== Extracellular vesicle proteins from JC polyomavirus-infected versus mock-infected human iPSC-derived astrocytes, day 14 ==

Human iPSC-derived astrocytes were infected with JC polyomavirus Mad-1 or mock-infected. Fourteen days later, small extracellular vesicles were pelleted from the culture medium and compared by label-free mass spectrometry. JC virus large T antigen drives infected cells into S phase so that the viral genome can be replicated.

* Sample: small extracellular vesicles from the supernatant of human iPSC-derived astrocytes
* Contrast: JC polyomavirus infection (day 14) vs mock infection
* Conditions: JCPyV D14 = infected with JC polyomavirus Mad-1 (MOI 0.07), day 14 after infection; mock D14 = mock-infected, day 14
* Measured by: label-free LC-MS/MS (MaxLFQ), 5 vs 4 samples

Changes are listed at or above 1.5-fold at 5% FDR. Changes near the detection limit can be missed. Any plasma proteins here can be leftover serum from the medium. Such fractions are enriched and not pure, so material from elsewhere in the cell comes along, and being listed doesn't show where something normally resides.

Of 3636 proteins compared, 359 were higher and 162 lower in “JCPyV D14” than in “mock D14”.

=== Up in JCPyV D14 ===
Gene name,Fold,Same direction in,q
SMC4,69-fold,5/5,0.003
SUPT16H,66-fold,5/5,0.02
SSRP1,41-fold,5/5,0.02
FEN1,22-fold,5/5,0.01
SMC2,21-fold,5/5,0.003
PRKDC,17-fold,5/5,0.02
CHD4,16-fold,5/5,0.02
DDX46,16-fold,5/5,0.03
CCAR2,12-fold,5/5,0.02
SPC24,12-fold,5/5,0.01
NCAPH,12-fold,5/5,0.03
PRPF6,11-fold,5/5,0.02
EIF4A3,11-fold,5/5,0.04
SRRT,10-fold,5/5,0.02
SMC1A,9.2-fold,5/5,0.04
DHFR,8.9-fold,5/5,0.02
RALY,8-fold,5/5,0.03
RRM1,7.3-fold,5/5,0.02
SMC3,7.2-fold,5/5,0.02
SRSF9,7.2-fold,5/5,0.02
SRSF10,7-fold,5/5,0.007
NASP,7-fold,5/5,0.008
MTA2,6.9-fold,4/4,0.03
SAE1,6.8-fold,5/5,0.008
HNRNPA0,6.6-fold,5/5,0.02
PARP1,6.5-fold,5/5,0.02
HNRNPU,6.4-fold,5/5,0.02
ADAMTS14,6.3-fold,4/4,0.03
PPM1G,6-fold,5/5,0.02
IRF2BPL,6-fold,5/5,0.02
NSUN2,5.6-fold,5/5,0.03
SNRNP70,5.5-fold,5/5,0.02
SYNE2,5.3-fold,5/5,0.02
LUC7L,5.3-fold,5/5,0.02
CDK1,5.2-fold,5/5,0.01
CPSF7,5-fold,4/4,0.02
M6PR,5-fold,5/5,0.006
U2AF1,4.9-fold,5/5,0.02
SMARCC2,4.9-fold,5/5,0.02
CBX5,4.9-fold,5/5,0.02
TRIM28,4.9-fold,5/5,0.03
DHX9,4.7-fold,5/5,0.02
HNRNPC,4.7-fold,5/5,0.02
SRSF2,4.7-fold,5/5,0.02
SRSF6,4.6-fold,5/5,0.03
B3GAT3,4.5-fold,5/5,0.02
PSME3,4.5-fold,5/5,0.02
ILF3,4.5-fold,5/5,0.02
UBTF,4.4-fold,5/5,0.03
HNRNPUL2,4.4-fold,5/5,0.04
MATR3,4.3-fold,5/5,0.02
RCC2,4.3-fold,5/5,0.02
OXCT1,4.2-fold,5/5,0.02
XRN2,4.1-fold,4/4,0.03
RANBP2,4.1-fold,5/5,0.03
U2AF2,4-fold,5/5,0.02
SNRPD1,3.9-fold,5/5,0.02
GMPS,3.9-fold,5/5,0.02
RBM39,3.8-fold,5/5,0.02
NONO,3.8-fold,5/5,0.02
DEK,3.8-fold,5/5,0.04
COLGALT1,3.7-fold,5/5,0.03
PRPF40A,3.7-fold,5/5,0.03
KPNA2,3.7-fold,5/5,0.02
HNRNPR,3.6-fold,5/5,0.02
SPATS2L,3.6-fold,5/5,0.005
HNRNPM,3.6-fold,5/5,0.02
UBA2,3.6-fold,5/5,0.02
SF3B2,3.6-fold,5/5,0.02
SNRPG/SNRPGP15,3.5-fold,5/5,0.03
KHDRBS1,3.5-fold,5/5,0.02
HNRNPUL1,3.5-fold,5/5,0.04
DDX5,3.4-fold,5/5,0.02
EXOSC2,3.3-fold,4/4,0.02
TGOLN2,3.3-fold,5/5,0.03
DNAJC9,3.3-fold,5/5,0.02
SRSF11,3.3-fold,5/5,0.03
XRCC5,3.2-fold,5/5,0.04
DUT,3.2-fold,5/5,0.02
EMC1,3.2-fold,5/5,0.03
SNRPD2,3.2-fold,5/5,0.02
PCNA,3.2-fold,5/5,0.02
TRA2A,3.1-fold,5/5,0.03
XRCC6,3.1-fold,5/5,0.05
DCPS,3.1-fold,4/4,0.05
TP53BP1,3.1-fold,4/4,0.04
GGH,3-fold,5/5,0.02
RPA3,3-fold,5/5,0.05
SORT1,3-fold,5/5,0.02
PPP2R1B,2.9-fold,3/3,0.03
SNRPD3,2.9-fold,5/5,0.02
LUC7L2,2.9-fold,5/5,0.03
SF3B6,2.9-fold,5/5,0.03
SNRPB/SNRPN,2.8-fold,5/5,0.02
PRPF19,2.7-fold,5/5,0.02
PIK3C2A,2.7-fold,3/3,0.04
RPL10,2.7-fold,5/5,0.02
ELAVL1,2.7-fold,5/5,0.02
RBBP7,2.7-fold,5/5,0.02
NCL,2.7-fold,5/5,0.02
HNRNPAB,2.7-fold,5/5,0.02
HNRNPH3,2.7-fold,5/5,0.02
BUB3,2.6-fold,5/5,0.03
STAU2,2.6-fold,5/5,0.02
NUCB2,2.6-fold,5/5,0.02
HNRNPL,2.6-fold,5/5,0.02
DDX42,2.6-fold,5/5,0.05
DR1,2.6-fold,4/4,0.02
DNAJC8,2.6-fold,5/5,0.02
FXR1,2.6-fold,5/5,0.02
MYH10,2.6-fold,5/5,0.02
SNRPE,2.6-fold,5/5,0.02
RPL3,2.5-fold,5/5,0.02
SRSF3,2.5-fold,5/5,0.04
GOLGB1,2.5-fold,4/4,0.03
RPL18A,2.5-fold,5/5,0.02
SRSF1,2.5-fold,5/5,0.03
RPS26/RPS26P11,2.5-fold,5/5,0.02
RPS8,2.5-fold,5/5,0.02
P3H3,2.4-fold,5/5,0.02
IGF2R,2.4-fold,5/5,0.02
ERLIN1,2.4-fold,5/5,0.03
MYH9,2.4-fold,5/5,0.03
RPL4,2.4-fold,5/5,0.02
SFPQ,2.4-fold,5/5,0.02
SHMT1,2.4-fold,5/5,0.05
LMNB1,2.3-fold,5/5,0.02
HCFC1,2.3-fold,5/5,0.04
HSDL2,2.3-fold,5/5,0.03
DDX17,2.3-fold,5/5,0.02
PSPC1,2.3-fold,5/5,0.03
GEMIN5,2.3-fold,5/5,0.05
RPL15,2.3-fold,5/5,0.04
RPL7A,2.3-fold,5/5,0.02
CEP55,2.3-fold,5/5,0.05
STAU1,2.3-fold,5/5,0.02
RBBP4,2.3-fold,5/5,0.02
FAM120A,2.3-fold,5/5,0.04
ZW10,2.3-fold,5/5,0.02
RPL27A,2.3-fold,5/5,0.02
RPS9,2.2-fold,5/5,0.02
RPS6,2.2-fold,5/5,0.02
HNRNPF,2.2-fold,5/5,0.02
SF3A3,2.2-fold,5/5,0.03
RPS24,2.2-fold,5/5,0.02
RPL14,2.2-fold,5/5,0.02
HMGB2,2.2-fold,5/5,0.03
SF3B5,2.2-fold,5/5,0.04
RPL36,2.2-fold,5/5,0.02
NPC2,2.2-fold,5/5,0.02
RPL18,2.2-fold,5/5,0.02
RPL32,2.1-fold,5/5,0.02
SDF2L1,2.1-fold,5/5,0.02
CPD,2.1-fold,5/5,0.02
CBX3,2.1-fold,5/5,0.02
SNRPF,2.1-fold,5/5,0.04
TUBA4A,2.1-fold,5/5,0.04
HNRNPD,2.1-fold,5/5,0.02
P3H1,2.1-fold,5/5,0.04
TXNDC12,2.1-fold,5/5,0.02
HADH,2-fold,5/5,0.04
DDX39B,2-fold,5/5,0.03
LNPK,2-fold,5/5,0.02
PAPSS1,2-fold,5/5,0.03
HNRNPH1,2-fold,5/5,0.02
POLR2B,2-fold,5/5,0.04
SDF4,2-fold,5/5,0.05
FKBP8,2-fold,5/5,0.03
PTPN1,2-fold,5/5,0.02
PNMA2,2-fold,5/5,0.04
IKBIP,2-fold,5/5,0.02
GOLGA3,2-fold,5/5,0.04
KHSRP,2-fold,5/5,0.02
RPL30,2-fold,5/5,0.03
MYL6,2-fold,5/5,0.04
SSB,2-fold,5/5,0.02
UFL1,2-fold,5/5,0.03
UBE2I,1.9-fold,5/5,0.02
RPL6,1.9-fold,5/5,0.03
RPL28,1.9-fold,5/5,0.02
ANP32A,1.9-fold,5/5,0.04
HMGN2,1.9-fold,5/5,0.04
UPF1,1.9-fold,5/5,0.03
HNRNPA3,1.9-fold,5/5,0.04
RPL10A,1.9-fold,5/5,0.03
USP10,1.9-fold,5/5,0.02
SF1,1.9-fold,5/5,0.02
RPL17,1.9-fold,5/5,0.02
MSI1,1.9-fold,5/5,0.03
PLOD3,1.9-fold,5/5,0.04
RPS3A,1.9-fold,5/5,0.02
APLP2,1.9-fold,5/5,0.02
TARDBP,1.9-fold,5/5,0.05
FUBP1,1.9-fold,5/5,0.03
RPL13A,1.9-fold,5/5,0.03
IGF2BP3,1.8-fold,5/5,0.03
ERO1A,1.8-fold,5/5,0.02
RPS2,1.8-fold,5/5,0.02
APEX1,1.8-fold,5/5,0.05
ATL2,1.8-fold,5/5,0.02
NUP214,1.8-fold,5/5,0.03
PRPSAP1,1.8-fold,5/5,0.03
RPL8,1.8-fold,5/5,0.03
PPAT,1.8-fold,5/5,0.02
RPL27,1.8-fold,5/5,0.02
RPL7,1.8-fold,5/5,0.02
LSM4,1.8-fold,5/5,0.02
FAM98B,1.8-fold,5/5,0.02
ALYREF,1.8-fold,5/5,0.04
ACSL3,1.8-fold,5/5,0.02
RPS27,1.8-fold,5/5,0.02
RPL19,1.8-fold,5/5,0.04
NOVA2,1.8-fold,4/4,0.05
MANF,1.8-fold,5/5,0.05
RPL22,1.8-fold,5/5,0.03
RPL34,1.8-fold,5/5,0.03
RPL26,1.8-fold,5/5,0.02
ACLY,1.8-fold,5/5,0.02
ERH,1.8-fold,5/5,0.05
G3BP2,1.8-fold,5/5,0.03
RPL12,1.8-fold,5/5,0.02
UACA,1.8-fold,5/5,0.05
RPLP2,1.8-fold,5/5,0.02
RBMX,1.8-fold,5/5,0.05
ESYT2,1.8-fold,5/5,0.02
RPS5,1.8-fold,5/5,0.02
MSI2,1.7-fold,4/4,0.05
SPTLC1,1.7-fold,5/5,0.02
RANGAP1,1.7-fold,5/5,0.02
DCK,1.7-fold,5/5,0.02
RABL3,1.7-fold,5/5,0.05
SDF2,1.7-fold,5/5,0.03
SAR1A,1.7-fold,5/5,0.03
RPS15A,1.7-fold,5/5,0.03
HNRNPK,1.7-fold,5/5,0.03
ACOT13,1.7-fold,5/5,0.05
EIF2AK2,1.7-fold,5/5,0.03
HNRNPDL,1.7-fold,5/5,0.05
SACS,1.7-fold,5/5,0.03
EIF3C/EIF3CL,1.7-fold,5/5,0.03
RPS16,1.7-fold,5/5,0.02
EIF3M,1.7-fold,5/5,0.02
RPL23,1.7-fold,5/5,0.02
PRDX4,1.7-fold,5/5,0.04
NUP43,1.7-fold,5/5,0.03
RPS11,1.7-fold,5/5,0.02
HNRNPA1/HNRNPA1L2,1.7-fold,5/5,0.04
RPL9,1.7-fold,5/5,0.03
APMAP,1.7-fold,5/5,0.02
TECR,1.7-fold,5/5,0.03
KIF1C,1.7-fold,4/4,0.03
FARSB,1.7-fold,5/5,0.03
PTGES3,1.7-fold,5/5,0.02
AGPAT1,1.7-fold,5/5,0.03
RPLP0/RPLP0P6,1.6-fold,5/5,0.02
RPL11,1.6-fold,5/5,0.02
RPAP3,1.6-fold,5/5,0.03
LRRC59,1.6-fold,5/5,0.02
RPS17,1.6-fold,5/5,0.03
EIF3A,1.6-fold,5/5,0.02
FARSA,1.6-fold,5/5,0.03
NUDT1,1.6-fold,5/5,0.04
ESYT1,1.6-fold,5/5,0.02
IGF2BP1,1.6-fold,5/5,0.03
PGRMC1,1.6-fold,5/5,0.03
TEX2,1.6-fold,5/5,0.04
RPS14,1.6-fold,5/5,0.02
PDIA4,1.6-fold,5/5,0.04
CSE1L,1.6-fold,5/5,0.02
SRP14,1.6-fold,5/5,0.03
PTBP1,1.6-fold,5/5,0.04
SEC22B,1.6-fold,5/5,0.03
NAA50,1.6-fold,5/5,0.03
TUBB4B,1.6-fold,5/5,0.03
HSPA13,1.6-fold,5/5,0.02
MYCBP,1.6-fold,5/5,0.03
RPS13,1.6-fold,5/5,0.02
RTCB,1.6-fold,5/5,0.04
ERP29,1.6-fold,5/5,0.04
SCAMP3,1.6-fold,5/5,0.05
SYNCRIP,1.6-fold,5/5,0.04
RPS3,1.6-fold,5/5,0.02
PABPC4,1.6-fold,5/5,0.03
RPS4X,1.6-fold,5/5,0.02
ABHD12,1.6-fold,5/5,0.04
RPN1,1.6-fold,5/5,0.02
SARNP,1.6-fold,5/5,0.05
ACAT1,1.6-fold,5/5,0.04
CKAP4,1.6-fold,5/5,0.04
RPS23,1.6-fold,5/5,0.04
TBCD,1.6-fold,5/5,0.05
LSM14A,1.6-fold,5/5,0.03
SRPRB,1.5-fold,5/5,0.02
NUCB1,1.5-fold,5/5,0.04
ALG5,1.5-fold,5/5,0.05
RPS7,1.5-fold,5/5,0.02
RPS18,1.5-fold,5/5,0.03
RPS25,1.5-fold,5/5,0.04
TMX1,1.5-fold,5/5,0.02
RPLP1,1.5-fold,5/5,0.03
TXNDC5,1.5-fold,5/5,0.03
RPS20,1.5-fold,5/5,0.03
RPL24,1.5-fold,5/5,0.03
TBCE,1.5-fold,5/5,0.03
FSD1,1.5-fold,5/5,0.03
SCAMP1,1.5-fold,5/5,0.04
DNAJB11,1.5-fold,5/5,0.02
BCAP31,1.5-fold,5/5,0.04
RPL38,1.5-fold,5/5,0.03
HMOX2,1.5-fold,5/5,0.03
SSR4,1.5-fold,5/5,0.03

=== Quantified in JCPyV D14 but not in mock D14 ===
Gene,Matched species,Replicates detected
P03089,JC polyomavirus,5/5
P03095,JC polyomavirus,5/5
P03072,JC polyomavirus,5/5
MCM3,Homo sapiens,5/5
P03083,JC polyomavirus,5/5
KIF11,Homo sapiens,5/5
MCM5,Homo sapiens,5/5
MCM4,Homo sapiens,5/5
MCM7,Homo sapiens,5/5
MSH2,Homo sapiens,4/5
KIF2C,Homo sapiens,5/5
MCM6,Homo sapiens,5/5
SRSF7,Homo sapiens,5/5
MCM2,Homo sapiens,5/5
SRSF5,Homo sapiens,5/5
CCNB1,Homo sapiens,5/5
TYMS,Homo sapiens,5/5
NDC80,Homo sapiens,5/5
MRTO4,Homo sapiens,5/5
MKI67,Homo sapiens,5/5
HAT1,Homo sapiens,5/5
SPC25,Homo sapiens,5/5
TP53RK,Homo sapiens,5/5
VRK1,Homo sapiens,4/5
POLD1,Homo sapiens,4/5
SRPK1,Homo sapiens,5/5
ISG15,Homo sapiens,4/5
CKAP2,Homo sapiens,5/5
DDX20,Homo sapiens,5/5
CENPF,Homo sapiens,4/5
GTF3C5,Homo sapiens,4/5
GPAA1,Homo sapiens,4/5
CLUH,Homo sapiens,5/5
TMPO,Homo sapiens,5/5
SREK1,Homo sapiens,5/5
RRM2,Homo sapiens,4/5
DIS3,Homo sapiens,4/5
TRIP13,Homo sapiens,4/5
KIFC1,Homo sapiens,5/5
BCAS2,Homo sapiens,5/5
RFC4,Homo sapiens,4/5
TACC3,Homo sapiens,5/5
LSM14B,Homo sapiens,4/5
GALNT16,Homo sapiens,5/5
KIF4A,Homo sapiens,5/5
SF3A1,Homo sapiens,4/5
CIP2A,Homo sapiens,5/5
TRIM26,Homo sapiens,5/5

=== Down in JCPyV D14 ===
Gene name,Fold,Same direction in,q
APC,3.5-fold,4/4,0.04
SRGAP1,3.1-fold,5/5,0.05
MINDY1,2.9-fold,2/2,0.05
GCAT,2.7-fold,2/2,0.04
NID2,2.6-fold,2/2,0.03
MFGE8,2.5-fold,5/5,0.02
EIF4EBP1,2.4-fold,5/5,0.04
WASF3,2.4-fold,5/5,0.03
CCM2,2.4-fold,5/5,0.03
EHD3,2.4-fold,5/5,0.03
EPHA4,2.4-fold,5/5,0.05
CBARP,2.3-fold,5/5,0.03
RFTN1,2.3-fold,5/5,0.02
GATM,2.3-fold,5/5,0.02
TTYH1,2.3-fold,5/5,0.02
LHFPL6,2.2-fold,5/5,0.02
RSPRY1,2.2-fold,3/3,0.04
MGRN1,2.2-fold,5/5,0.02
SEMA5B,2.2-fold,4/4,0.03
GIPC1,2.2-fold,5/5,0.05
DMWD,2.1-fold,4/4,0.02
GPM6B,2.1-fold,5/5,0.02
LIX1L,2.1-fold,5/5,0.04
FYN,2.1-fold,5/5,0.02
DIP2B,2.1-fold,5/5,0.04
PLCD1,2.1-fold,5/5,0.02
PHLDB1,2.1-fold,5/5,0.03
PLXNB3,2-fold,5/5,0.03
RUFY3,2-fold,5/5,0.04
SHROOM3,2-fold,5/5,0.02
PHLDA3,2-fold,5/5,0.02
WARS1,2-fold,5/5,0.03
BTN3A3,2-fold,5/5,0.03
CTNNB1,2-fold,5/5,0.02
EVA1B,1.9-fold,4/4,0.02
MPZL1,1.9-fold,5/5,0.03
CASK,1.9-fold,5/5,0.05
PLCB1,1.9-fold,5/5,0.02
PLCD3,1.9-fold,5/5,0.02
FARP2,1.9-fold,5/5,0.03
UBXN6,1.9-fold,5/5,0.02
CTNND2,1.9-fold,5/5,0.02
TENM2,1.9-fold,5/5,0.04
SRC,1.9-fold,5/5,0.03
TBC1D10B,1.9-fold,5/5,0.03
NHSL1,1.9-fold,5/5,0.02
FRMD8,1.9-fold,5/5,0.02
F3,1.9-fold,5/5,0.03
FMNL2,1.8-fold,5/5,0.02
CTNND1,1.8-fold,5/5,0.04
ARL4C,1.8-fold,5/5,0.02
PTGFRN,1.8-fold,5/5,0.02
GNB1,1.8-fold,5/5,0.03
PLEKHA4,1.8-fold,5/5,0.04
FARP1,1.8-fold,5/5,0.04
GNB2,1.8-fold,5/5,0.02
PARVA,1.8-fold,5/5,0.03
GAB1,1.8-fold,5/5,0.03
PPP1R14B,1.8-fold,5/5,0.02
NEO1,1.8-fold,5/5,0.02
EHD1,1.8-fold,5/5,0.02
CD200,1.8-fold,5/5,0.02
TOM1,1.8-fold,5/5,0.02
CADM4,1.8-fold,5/5,0.04
PAG1,1.8-fold,5/5,0.04
PDCD10,1.8-fold,5/5,0.04
ZYX,1.8-fold,5/5,0.05
FZD3,1.8-fold,5/5,0.02
TAX1BP3,1.8-fold,5/5,0.03
CTNNA1,1.8-fold,5/5,0.04
DYSF,1.8-fold,5/5,0.03
CHMP1B,1.7-fold,4/4,0.02
GLIPR2,1.7-fold,5/5,0.04
TOM1L2,1.7-fold,5/5,0.05
LRSAM1,1.7-fold,5/5,0.05
ILK,1.7-fold,5/5,0.03
RGS19,1.7-fold,5/5,0.03
ARVCF,1.7-fold,5/5,0.04
DOP1B,1.7-fold,5/5,0.03
AIDA,1.7-fold,5/5,0.04
MINK1,1.7-fold,5/5,0.05
GDI2,1.7-fold,5/5,0.03
LRATD2,1.7-fold,5/5,0.03
CTTN,1.7-fold,5/5,0.03
PPFIA1,1.7-fold,5/5,0.03
EPHB2,1.7-fold,5/5,0.04
UBFD1,1.7-fold,4/4,0.04
SRGAP2,1.7-fold,5/5,0.02
SLC16A1,1.7-fold,5/5,0.05
PLSCR3,1.7-fold,5/5,0.04
KRIT1,1.7-fold,5/5,0.05
YWHAG,1.7-fold,5/5,0.03
STAMBP,1.7-fold,5/5,0.02
TNKS1BP1,1.7-fold,5/5,0.04
CDC42SE2,1.7-fold,5/5,0.03
DIP2C,1.7-fold,5/5,0.04
PREP,1.7-fold,5/5,0.03
CYFIP1,1.7-fold,5/5,0.02
SH3BGRL3,1.7-fold,5/5,0.02
PLXNB2,1.7-fold,5/5,0.03
YWHAE,1.7-fold,5/5,0.02
BAX,1.7-fold,5/5,0.02
FGFRL1,1.7-fold,5/5,0.04
PLXNB1,1.7-fold,5/5,0.03
PCDH9,1.7-fold,5/5,0.03
YES1,1.6-fold,5/5,0.03
CELSR2,1.6-fold,5/5,0.03
NTRK3,1.6-fold,5/5,0.05
ALAD,1.6-fold,5/5,0.04
IST1,1.6-fold,5/5,0.02
MVB12B,1.6-fold,5/5,0.02
S100A16,1.6-fold,5/5,0.03
FAM171B,1.6-fold,5/5,0.03
CHMP5,1.6-fold,5/5,0.02
CHMP4A,1.6-fold,5/5,0.03
WDR48,1.6-fold,5/5,0.02
PTPA,1.6-fold,5/5,0.04
DDAH2,1.6-fold,5/5,0.03
WASF2,1.6-fold,5/5,0.02
RHBDF1,1.6-fold,5/5,0.05
LLGL1,1.6-fold,5/5,0.02
PEAK1,1.6-fold,5/5,0.04
LANCL2,1.6-fold,5/5,0.03
RHOC,1.6-fold,5/5,0.03
TOLLIP,1.6-fold,5/5,0.03
TAOK1,1.6-fold,5/5,0.04
GDI1,1.6-fold,5/5,0.04
PPP1R16A,1.6-fold,5/5,0.03
ARHGAP12,1.6-fold,5/5,0.04
CELSR1,1.6-fold,5/5,0.02
EPB41L1,1.6-fold,5/5,0.02
LASP1,1.6-fold,5/5,0.03
GRB2,1.6-fold,5/5,0.04
RAB34,1.6-fold,5/5,0.03
MARCKS,1.6-fold,5/5,0.03
TMSB10,1.6-fold,5/5,0.03
DIP2A,1.6-fold,5/5,0.04
RABGGTA,1.6-fold,5/5,0.03
PACSIN2,1.6-fold,5/5,0.03
GAP43,1.6-fold,5/5,0.02
RHOG,1.5-fold,5/5,0.04
CARMIL1,1.5-fold,5/5,0.03
PICALM,1.5-fold,5/5,0.02
EPN1,1.5-fold,5/5,0.03
NT5C,1.5-fold,5/5,0.03
SH2B1,1.5-fold,4/4,0.05
MSN,1.5-fold,5/5,0.02
UBE2Z,1.5-fold,4/4,0.05
BROX,1.5-fold,5/5,0.02
RECK,1.5-fold,5/5,0.04
YWHAB,1.5-fold,5/5,0.03
SMAD1,1.5-fold,5/5,0.04
NCKAP1,1.5-fold,5/5,0.02
SDC2,1.5-fold,5/5,0.04
YWHAZ,1.5-fold,5/5,0.04
CHMP2A,1.5-fold,5/5,0.03
VPS28,1.5-fold,5/5,0.03
SNX18,1.5-fold,5/5,0.03
PPFIBP1,1.5-fold,5/5,0.04
PDCD6,1.5-fold,5/5,0.02
C1orf198,1.5-fold,5/5,0.03
BRK1,1.5-fold,5/5,0.02

Vesicles from infected cultures carry the viral early (large and small T) and late (VP1, VP2) proteins. They also carry host DNA replication and chromosome machinery: MCM helicase subunits, condensin, cohesin, the FACT complex, FEN1, RRM1 and DHFR. Many splicing factors are present as well. These nuclear proteins may partly reflect nuclear material released from infected or dying cells rather than selective packaging, while membrane signalling proteins such as EPHA4, FYN and GPM6B are lower. The replicates are independent cultures of astrocytes derived from two donors.